Title: Pseudomonas putida PmbA protein (pmbA)

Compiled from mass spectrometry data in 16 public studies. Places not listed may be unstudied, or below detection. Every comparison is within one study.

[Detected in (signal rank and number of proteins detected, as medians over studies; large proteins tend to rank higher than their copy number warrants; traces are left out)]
- cultured cells  rank 450 of 2000 (15 studies, middle half 360 to 530)

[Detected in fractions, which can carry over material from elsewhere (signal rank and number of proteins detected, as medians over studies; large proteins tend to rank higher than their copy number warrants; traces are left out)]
- cultured cells, membranes  rank 410 of 2400 (1 study)

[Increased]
- Pseudomonas putida KT2440 wild-type strain cultures; acetate vs glucose as carbon source: 1.6x (n=3)